== Pseudomonas putida trxC, Thioredoxin 2 ==

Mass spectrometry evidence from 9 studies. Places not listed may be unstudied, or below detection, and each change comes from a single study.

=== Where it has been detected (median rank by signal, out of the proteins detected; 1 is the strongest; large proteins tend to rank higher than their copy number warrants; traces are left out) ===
- cultured cells [no. 1100 of 2100 (9 studies, middle half 1100 to 1200)]

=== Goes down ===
- 1 g/L isoprenol vs glucose — Pseudomonas putida KT2440 wild-type cells carrying plasmid pTE518 — 2.3-fold (n=2)
- 2 g/L isoprenol vs glucose — Pseudomonas putida KT2440 wild-type cells carrying plasmid pTE518 — 6.4-fold (n=2)